mex-3 (Muscle EXcess) in Caenorhabditis elegans [Q95R07]

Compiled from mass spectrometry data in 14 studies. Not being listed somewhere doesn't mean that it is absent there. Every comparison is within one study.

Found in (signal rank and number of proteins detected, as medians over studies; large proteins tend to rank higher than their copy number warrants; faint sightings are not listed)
whole organism | #2200 of 4500 (3 studies, 1700 to 3000)
gonad | #1900 of 2700 (1 study)
whole animal | #2700 of 5500 (2 studies, 2500 to 2800)
whole body | #3200 of 5100 (3 studies, 640 to 3300)

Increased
whole 4-day-old adult Caenorhabditis elegans EG1285 unc-47p::GFP GABAergic reporter worms; 200 µg/mL silica nanoparticles vs water mock control: 2.7x (n=6)

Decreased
whole wild-type Caenorhabditis elegans worms grown on E. coli; metformin (100 mM) vs untreated, in wild-type worms: 1.7x (n=3)

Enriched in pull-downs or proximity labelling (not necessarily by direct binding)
anti-GFP pull-downs from embryos of Caenorhabditis elegans; MEG-1::GFP pull-down vs untagged N2 control: 6.7x (n=2)
streptavidin pull-downs of biotinylated proteins from whole Caenorhabditis elegans animals; DAF-16::TurboID pull-down vs control line pull-down, wild-type background: quantified only in DAF-16 wild type (n=3)
streptavidin pull-downs of biotinylated proteins from whole Caenorhabditis elegans animals; DAF-16::TurboID pull-down in daf-2(e1370) vs control line pull-down: quantified only in DAF-16 daf-2 (n=3)
TurboID proximity-labelling pull-downs from adult Caenorhabditis elegans; TurboID::PRG-1 pull-down vs TurboID::PIE-1 3'UTR control: 2.2x (n=3)
oligo(dT) pull-downs from young adult vhl-1(ok161) mutant Caenorhabditis elegans worms; UV-crosslinked vs non-crosslinked oligo(dT) capture, vhl-1(ok161) mutant: 77x (n=2)